**Glutamate--cysteine ligase B, chloroplastic (GSH1-2) in Oryza sativa**

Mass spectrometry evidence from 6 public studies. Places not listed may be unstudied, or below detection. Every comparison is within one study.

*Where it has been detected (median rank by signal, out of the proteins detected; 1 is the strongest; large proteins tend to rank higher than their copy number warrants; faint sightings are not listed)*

  anther [no. 240 of 1700 (1 study)]
  shoot (Oryza sativa with Rhizoctonia solani) [no. 530 of 4300 (1 study)]
  shoot [no. 550 of 4300 (1 study)]
  leaf [no. 800 of 7500 (3 studies, 290 to 1600)]
  seed [no. 1000 of 6000 (1 study)]
  seedling [no. 940 of 4200 (1 study)]